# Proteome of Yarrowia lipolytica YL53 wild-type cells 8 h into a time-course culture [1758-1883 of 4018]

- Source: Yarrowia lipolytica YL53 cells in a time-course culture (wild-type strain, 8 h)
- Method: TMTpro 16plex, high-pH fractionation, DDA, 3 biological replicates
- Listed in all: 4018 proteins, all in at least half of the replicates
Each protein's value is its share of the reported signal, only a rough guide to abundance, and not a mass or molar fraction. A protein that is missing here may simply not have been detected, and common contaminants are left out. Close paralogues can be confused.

- tpk1, Note:Similar to TPK2 cAMP-dependent protein kinase type 2 (Saccharomyces cerevisiae (strain ATCC 204508 / S288c)); 0.012%
- YALI_CBS10739_A000740.1, Note:Similar to SDH8 Succinate dehydrogenase assembly factor 4, mitochondrial (Saccharomyces cerevisiae (strain ATCC 204508 / S288c)); 0.012%
- YALI_CBS10739_F003840.1, Note:Similar to SPAC1687.19c Queuine tRNA-ribosyltransferase catalytic subunit (Schizosaccharomyces pombe (strain 972 / ATCC 24843)); 0.012%
- YALI_CBS10739_F003900.1, Note:Protein of unknown function; 0.012%
- YALI_CBS10739_D006810.1, Note:Similar to FSH2 Family of serine hydrolases 2 (Saccharomyces cerevisiae (strain ATCC 204508 / S288c)); 0.012%
- YALI_CBS10739_A000360.1, Note:Similar to PPH21 Serine/threonine-protein phosphatase PP2A-1 catalytic subunit (Saccharomyces cerevisiae (strain ATCC 204508 / S288c)); 0.012%
- YALI_CBS10739_B003930.1, Note:Similar to COX17 Cytochrome c oxidase copper chaperone (Saccharomyces cerevisiae (strain ATCC 204508 / S288c)); 0.012%
- YALI_CBS10739_C003490.1, Note:Protein of unknown function; 0.012%
- YALI_CBS10739_E003540.1, Note:Similar to YER152C Uncharacterized protein YER152C (Saccharomyces cerevisiae (strain ATCC 204508 / S288c)); 0.012%
- YALI_CBS10739_E000790.1, Note:Similar to encD 2-oxoglutarate-Fe(II) type oxidoreductase (Aspergillus fumigatus (strain ATCC MYA-4609 / CBS 101355 / FGSC A1100 / Af293)); 0.012%
- YALI_CBS10739_C009510.1, Note:Similar to ubp14 Ubiquitin carboxyl-terminal hydrolase 14 (Schizosaccharomyces pombe (strain 972 / ATCC 24843)); 0.012%
- YALI_CBS10739_E015120.1, Note:Similar to cti6 Putative histone deacetylase complex subunit cti6 (Schizosaccharomyces pombe (strain 972 / ATCC 24843)); 0.012%
- YALI_CBS10739_A002110.1, Note:Similar to YALI0A06787g Very-long-chain 3-oxoacyl-CoA reductase (Yarrowia lipolytica (strain CLIB 122 / E 150)); 0.012%
- YALI_CBS10739_E008030.1, Note:Protein of unknown function; 0.012%
- YALI_CBS10739_D004630.1, Note:Similar to NOP9 Nucleolar protein 9 (Yarrowia lipolytica (strain CLIB 122 / E 150)); 0.012%
- YALI_CBS10739_D007430.1, Note:Similar to PCT1 Choline-phosphate cytidylyltransferase (Saccharomyces cerevisiae (strain ATCC 204508 / S288c)); 0.012%
- YALI_CBS10739_E015910.1, Note:Similar to ypt5 GTP-binding protein ypt5 (Schizosaccharomyces pombe (strain 972 / ATCC 24843)); 0.012%
- YALI_CBS10739_E006700.1, Note:Similar to nctB NCT transcriptional regulatory complex subunit B (Aspergillus fumigatus (strain CBS 144.89 / FGSC A1163 / CEA10)); 0.012%
- YALI_CBS10739_F005660.1, Note:Similar to SPT4 Transcription elongation factor SPT4 (Candida albicans (strain SC5314 / ATCC MYA-2876)); 0.012%
- YALI_CBS10739_F007560.1, Note:Similar to araE Arabinose-proton symporter (Klebsiella oxytoca); 0.012%
- LOS1, Note:Similar to LOS1 Exportin-T (Yarrowia lipolytica (strain CLIB 122 / E 150)); 0.012%
- COQ2, Note:Similar to COQ2 4-hydroxybenzoate polyprenyltransferase, mitochondrial (Saccharomyces cerevisiae (strain ATCC 204508 / S288c)); 0.012%
- YALI_CBS10739_C000400.1, Note:Similar to SAT4 Serine/threonine-protein kinase HAL4/SAT4 (Saccharomyces cerevisiae (strain ATCC 204508 / S288c)); 0.012%
- YALI_CBS10739_E017320.1, Note:Similar to CCS1 Superoxide dismutase 1 copper chaperone (Yarrowia lipolytica (strain CLIB 122 / E 150)); 0.012%
- ALK2, Note:Similar to CYP52A13 Cytochrome P450 52A13 (Debaryomyces hansenii); 0.012%
- EFM7, Note:Similar to EFM7 Protein N-terminal and lysine N-methyltransferase EFM7 (Yarrowia lipolytica (strain CLIB 122 / E 150)); 0.012%
- YALI_CBS10739_C005010.1, Note:Protein of unknown function; 0.012%
- YALI_CBS10739_F008150.1, Note:Similar to suc1 Cyclin-dependent kinases regulatory subunit (Schizosaccharomyces pombe (strain 972 / ATCC 24843)); 0.012%
- YALI_CBS10739_C008500.1, Note:Similar to fdxr NADPH:adrenodoxin oxidoreductase, mitochondrial (Salvelinus fontinalis); 0.012%
- YALI_CBS10739_F006450.1, Note:Similar to LCB2 Serine palmitoyltransferase 2 (Saccharomyces cerevisiae (strain ATCC 204508 / S288c)); 0.012%
- YALI_CBS10739_E014740.1, Note:Similar to CTR1 CUF1-dependent copper transporter 1 (Cryptococcus neoformans var. grubii serotype A (strain H99 / ATCC 208821 / CBS 10515 / FGSC 9487)); 0.012%
- YALI_CBS10739_E017460.1, Note:Protein of unknown function; 0.012%
- YALI_CBS10739_D003810.1, Note:Similar to SHB17 Sedoheptulose 1,7-bisphosphatase (Saccharomyces cerevisiae (strain ATCC 204508 / S288c)); 0.012%
- YALI_CBS10739_F005750.1, Note:Protein of unknown function; 0.012%
- YALI_CBS10739_F006050.1, Note:Similar to UTP6 U3 small nucleolar RNA-associated protein 6 (Saccharomyces cerevisiae (strain ATCC 204508 / S288c)); 0.012%
- YALI_CBS10739_E000110.1, Note:Similar to YBR242W 5'-deoxynucleotidase YBR242W (Saccharomyces cerevisiae (strain ATCC 204508 / S288c)); 0.012%
- YALI_CBS10739_E008250.1, Note:Similar to R166.3 Uncharacterized protein R166.3 (Caenorhabditis elegans); 0.012%
- YALI_CBS10739_E008500.1, Note:Similar to DDO D-aspartate oxidase (Komagataella phaffii (strain GS115 / ATCC 20864)); 0.012%
- YALI_CBS10739_F008660.1, Note:Similar to SPCC1672.09 Probable lipase C1672.09 (Schizosaccharomyces pombe (strain 972 / ATCC 24843)); 0.012%
- YALI_CBS10739_A000550.1, Note:Protein of unknown function; 0.012%
- YALI_CBS10739_D008070.1, Note:Similar to SPAC9G1.10c Probable inositol polyphosphate 5-phosphatase C9G1.10c (Schizosaccharomyces pombe (strain 972 / ATCC 24843)); 0.012%
- YALI_CBS10739_D007790.1, Note:Similar to SRO77 Lethal(2) giant larvae protein homolog SRO77 (Saccharomyces cerevisiae (strain ATCC 204508 / S288c)); 0.012%
- YALI_CBS10739_F006000.1, Note:Similar to SPCC1827.05c Uncharacterized RNA-binding protein C1827.05c (Schizosaccharomyces pombe (strain 972 / ATCC 24843)); 0.012%
- YALI_CBS10739_B006270.1, Note:Similar to MSP1 Outer mitochondrial transmembrane helix translocase (Saccharomyces cerevisiae (strain ATCC 204508 / S288c)); 0.012%
- YALI_CBS10739_C003760.1, Note:Similar to AAE7 Acetate/butyrate--CoA ligase AAE7, peroxisomal (Arabidopsis thaliana); 0.012%
- YALI_CBS10739_C002630.1, Note:Protein of unknown function; 0.012%
- YALI_CBS10739_F004950.1, Note:Similar to ranbp9 Ran-binding protein 9 (Xenopus laevis); 0.012%
- YALI_CBS10739_E005810.1, Note:Similar to SPBC4.03c Uncharacterized protein C4.03c (Schizosaccharomyces pombe (strain 972 / ATCC 24843)); 0.012%
- YALI_CBS10739_E014610.1, Note:Similar to GAL7 Galactose-1-phosphate uridylyltransferase (Kluyveromyces lactis (strain ATCC 8585 / CBS 2359 / DSM 70799 / NBRC 1267 / NRRL Y-1140 / WM37)); 0.012%
- YALI_CBS10739_B001880.1, Note:Similar to NAN1 NET1-associated nuclear protein 1 (Saccharomyces cerevisiae (strain ATCC 204508 / S288c)); 0.012%
- YALI_CBS10739_F001860.1, Note:Protein of unknown function; 0.012%
- YALI_CBS10739_F003830.1, Note:Similar to fzo1 Transmembrane GTPase fzo1 (Schizosaccharomyces pombe (strain 972 / ATCC 24843)); 0.012%
- YALI_CBS10739_C002760.1, Note:Protein of unknown function; 0.012%
- YALI_CBS10739_F005420.1, Note:Similar to tfg1 Transcription initiation factor IIF subunit alpha (Schizosaccharomyces pombe (strain 972 / ATCC 24843)); 0.012%
- YALI_CBS10739_E007110.1, Note:Similar to MHR1 Large ribosomal subunit protein mL67 (Yarrowia lipolytica (strain CLIB 122 / E 150)); 0.012%
- YALI_CBS10739_F003150.1, Note:Similar to OCH1 Initiation-specific alpha-1,6-mannosyltransferase (Candida albicans (strain SC5314 / ATCC MYA-2876)); 0.012%
- YALI_CBS10739_D010750.1, Note:Similar to VRP1 Verprolin (Saccharomyces cerevisiae (strain ATCC 204508 / S288c)); 0.012%
- YALI_CBS10739_D001140.1, Note:Similar to ARC19 Actin-related protein 2/3 complex subunit 4 (Saccharomyces cerevisiae (strain ATCC 204508 / S288c)); 0.012%
- YALI_CBS10739_A002710.1, Note:Similar to SPBC1773.03c Uncharacterized aminotransferase C1771.03c (Schizosaccharomyces pombe (strain 972 / ATCC 24843)); 0.012%
- YALI_CBS10739_E002720.1, Note:Similar to rrp41 Exosome complex component Rrp41 (Pyrococcus horikoshii (strain ATCC 700860 / DSM 12428 / JCM 9974 / NBRC 100139 / OT-3)); 0.012%
- YALI_CBS10739_C009790.1, Note:Similar to TRM732 tRNA (32-2'-O)-methyltransferase regulator TRM732 (Saccharomyces cerevisiae (strain ATCC 204508 / S288c)); 0.012%
- COA3, Note:Similar to COA3 Cytochrome c oxidase assembly factor 3, mitochondrial (Yarrowia lipolytica (strain CLIB 122 / E 150)); 0.012%
- YALI_CBS10739_E011230.1, Note:Protein of unknown function; 0.012%
- YALI_CBS10739_C007710.1, Note:Similar to RBG2 Ribosome-interacting GTPase 2 (Saccharomyces cerevisiae (strain ATCC 204508 / S288c)); 0.012%
- YALI_CBS10739_C009450.1, Note:Protein of unknown function; 0.012%
- ARG2, Note:Similar to ARG2 Amino-acid acetyltransferase, mitochondrial (Yarrowia lipolytica (strain CLIB 122 / E 150)); 0.012%
- YALI_CBS10739_D009200.1, Note:Similar to fmo1 Thiol-specific monooxygenase (Schizosaccharomyces pombe (strain 972 / ATCC 24843)); 0.012%
- YALI_CBS10739_E017220.1, Note:Similar to mug14 Meiotically up-regulated gene 14 protein (Schizosaccharomyces pombe (strain 972 / ATCC 24843)); 0.012%
- YALI_CBS10739_E005950.1, Note:Similar to SPBC13A2.03 Putative phosphatidate cytidylyltransferase (Schizosaccharomyces pombe (strain 972 / ATCC 24843)); 0.012%
- YALI_CBS10739_F000090.1, Note:Similar to mpc1 Probable mitochondrial pyruvate carrier 1 (Schizosaccharomyces pombe (strain 972 / ATCC 24843)); 0.012%
- YALI_CBS10739_F005080.1, Note:Similar to RTG1 Retrograde regulation protein 1 (Saccharomyces cerevisiae (strain ATCC 204508 / S288c)); 0.012%
- HOG1, Note:Similar to HOG1 Mitogen-activated protein kinase HOG1 (Yarrowia lipolytica (strain CLIB 122 / E 150)); 0.011%
- YALI_CBS10739_E000160.1, Note:Similar to RTS1 Serine/threonine-protein phosphatase 2A 56 kDa regulatory subunit delta isoform (Saccharomyces cerevisiae (strain ATCC 204508 / S288c)); 0.011%
- YALI_CBS10739_C011580.1, Note:Similar to LAS17 Proline-rich protein LAS17 (Saccharomyces cerevisiae (strain ATCC 204508 / S288c)); 0.011%
- YALI_CBS10739_D011370.1, Note:Similar to HSA1 Heat shock protein 70 1 (Pichia angusta); 0.011%
- YALI_CBS10739_C007890.1, Note:Similar to UTP21 U3 small nucleolar RNA-associated protein 21 (Saccharomyces cerevisiae (strain ATCC 204508 / S288c)); 0.011%
- YALI_CBS10739_C009770.1, Note:Protein of unknown function; 0.011%
- YALI_CBS10739_D009810.1, Note:Similar to TOP2 DNA topoisomerase 2 (Meyerozyma guilliermondii (strain ATCC 6260 / CBS 566 / DSM 6381 / JCM 1539 / NBRC 10279 / NRRL Y-324)); 0.011%
- RRD1, Note:Similar to RRD1 Serine/threonine-protein phosphatase 2A activator 1 (Yarrowia lipolytica (strain CLIB 122 / E 150)); 0.011%
- YALI_CBS10739_A000960.1, Note:Similar to hyuC N-carbamoyl-L-amino-acid hydrolase (Rhizobium meliloti); 0.011%
- YALI_CBS10739_E003850.1, Note:Similar to RNA15 mRNA 3'-end-processing protein RNA15 (Saccharomyces cerevisiae (strain ATCC 204508 / S288c)); 0.011%
- YALI_CBS10739_A006760.1, Note:Similar to MOG1 Nuclear import protein MOG1 (Saccharomyces cerevisiae (strain ATCC 204508 / S288c)); 0.011%
- YALI_CBS10739_D005920.1, Note:Similar to SCH9 Serine/threonine-protein kinase SCH9 (Candida albicans (strain SC5314 / ATCC MYA-2876)); 0.011%
- YTH1, Note:Similar to YTH1 mRNA 3'-end-processing protein YTH1 (Yarrowia lipolytica (strain CLIB 122 / E 150)); 0.011%
- YALI_CBS10739_B002110.1, Note:Similar to nca2 Nuclear control of ATPase protein 2 (Schizosaccharomyces pombe (strain 972 / ATCC 24843)); 0.011%
- YALI_CBS10739_E011480.1, Note:Similar to DPL1 Sphingosine-1-phosphate lyase (Saccharomyces cerevisiae (strain ATCC 204508 / S288c)); 0.011%
- YALI_CBS10739_C010090.1, Note:Similar to YGL242C Ankyrin repeat-containing protein YGL242C (Saccharomyces cerevisiae (strain ATCC 204508 / S288c)); 0.011%
- YALI_CBS10739_E016220.1, Note:Similar to alp11 Cell polarity protein alp11 (Schizosaccharomyces pombe (strain 972 / ATCC 24843)); 0.011%
- YALI_CBS10739_B005340.1, Note:Protein of unknown function; 0.011%
- UTR4, Note:Similar to UTR4 Enolase-phosphatase E1 (Yarrowia lipolytica (strain CLIB 122 / E 150)); 0.011%
- YALI_CBS10739_F000730.1, Note:Similar to VAC7 Vacuolar segregation protein 7 (Saccharomyces cerevisiae (strain ATCC 204508 / S288c)); 0.011%
- YALI_CBS10739_F000880.1, Note:Protein of unknown function; 0.011%
- SEC9, Note:Similar to SEC9 Protein transport protein SEC9 (Yarrowia lipolytica (strain CLIB 122 / E 150)); 0.011%
- YALI_CBS10739_C006320.1, Note:Similar to SPBC19F8.03c ENTH domain-containing protein C19F8.03c (Schizosaccharomyces pombe (strain 972 / ATCC 24843)); 0.011%
- YALI_CBS10739_F000900.1, Note:Similar to MOT2 General negative regulator of transcription subunit 4 (Saccharomyces cerevisiae (strain ATCC 204508 / S288c)); 0.011%
- CCR4, Note:Similar to CCR4 CCR4-Not complex 3'-5'-exoribonuclease subunit Ccr4 (Yarrowia lipolytica (strain CLIB 122 / E 150)); 0.011%
- YALI_CBS10739_C001040.1, Note:Protein of unknown function; 0.011%
- YALI_CBS10739_A000600.1, Note:Similar to GIM3 Prefoldin subunit 4 (Saccharomyces cerevisiae (strain ATCC 204508 / S288c)); 0.011%
- YALI_CBS10739_E012640.1, Note:Similar to SPAC3H5.09c UPF0648 protein C3H5.09c (Schizosaccharomyces pombe (strain 972 / ATCC 24843)); 0.011%
- YALI_CBS10739_D005120.1, Note:Protein of unknown function; 0.011%
- YALI_CBS10739_B001140.1, Note:Protein of unknown function; 0.011%
- YALI_CBS10739_F009610.1, Note:Protein of unknown function; 0.011%
- YALI_CBS10739_B002350.1, Note:Similar to vts1 Vacuolar protein sorting-associated protein vts1 (Schizosaccharomyces pombe (strain 972 / ATCC 24843)); 0.011%
- YALI_CBS10739_E003480.1, Note:Similar to hapE 4-hydroxyacetophenone monooxygenase (Pseudomonas fluorescens); 0.011%
- YALI_CBS10739_C007010.1, Note:Protein of unknown function; 0.011%
- YALI_CBS10739_A000660.1, Note:Similar to PIB2 Glutamine sensor PIB2 (Saccharomyces cerevisiae (strain ATCC 204508 / S288c)); 0.011%
- YALI_CBS10739_D003290.1, Note:Similar to CPY1 Carboxypeptidase Y (Candida albicans); 0.011%
- YALI_CBS10739_C005570.1, Note:Similar to ssn6 General transcriptional corepressor ssn6 (Schizosaccharomyces pombe (strain 972 / ATCC 24843)); 0.011%
- YALI_CBS10739_C010010.1, Note:Similar to ATX1 Copper chaperone ATX1 (Saccharomyces cerevisiae (strain ATCC 204508 / S288c)); 0.011%
- YALI_CBS10739_C011970.1, Note:Similar to not2 General negative regulator of transcription subunit 2 (Schizosaccharomyces pombe (strain 972 / ATCC 24843)); 0.011%
- YALI_CBS10739_A003820.1, Note:Similar to RRS1 Regulator of ribosome biosynthesis (Saccharomyces cerevisiae (strain ATCC 204508 / S288c)); 0.011%
- YALI_CBS10739_A004670.1, Note:Protein of unknown function; 0.011%
- YALI_CBS10739_D009680.1, Note:Similar to SEC23 Protein transport protein SEC23 (Chaetomium globosum (strain ATCC 6205 / CBS 148.51 / DSM 1962 / NBRC 6347 / NRRL 1970)); 0.011%
- YALI_CBS10739_E009580.1, Note:Similar to HGT1 High-affinity glucose transporter (Kluyveromyces lactis (strain ATCC 8585 / CBS 2359 / DSM 70799 / NBRC 1267 / NRRL Y-1140 / WM37)); 0.011%
- YALI_CBS10739_F005040.1, Note:Similar to SPAC2E1P5.03 Uncharacterized J domain-containing protein C2E1P5.03 (Schizosaccharomyces pombe (strain 972 / ATCC 24843)); 0.011%
- YALI_CBS10739_E002950.1, Note:Protein of unknown function; 0.011%
- YALI_CBS10739_B004590.1, Note:Similar to atp12 Protein atp12, mitochondrial (Schizosaccharomyces pombe (strain 972 / ATCC 24843)); 0.011%
- YALI_CBS10739_E002460.1, Note:Similar to rga8 Rho-GTPase-activating protein 8 (Schizosaccharomyces pombe (strain 972 / ATCC 24843)); 0.011%
- YALI_CBS10739_A003120.1, Note:Similar to Y105C5B.9 Phytanoyl-CoA dioxygenase domain-containing protein 1 homolog (Caenorhabditis elegans); 0.011%
- YALI_CBS10739_D002430.1, Note:Similar to PRY1 Protein PRY1 (Saccharomyces cerevisiae (strain ATCC 204508 / S288c)); 0.011%
- YALI_CBS10739_E006160.1, Note:Protein of unknown function; 0.011%
- YALI_CBS10739_B005150.1, Note:Similar to gyg-1 Glycogenin-1 (Caenorhabditis elegans); 0.011%
- YALI_CBS10739_E002220.1, Note:Similar to SLM5 Asparagine--tRNA ligase, mitochondrial (Saccharomyces cerevisiae (strain ATCC 204508 / S288c)); 0.011%
- YALI_CBS10739_E014170.1, Note:Protein of unknown function; 0.011%
- YALI_CBS10739_E000370.1, Note:Similar to rmt3 Ribosomal protein arginine N-methyltransferase rmt3 (Schizosaccharomyces pombe (strain 972 / ATCC 24843)); 0.011%
- YALI_CBS10739_A002430.1, Note:Protein of unknown function; 0.011%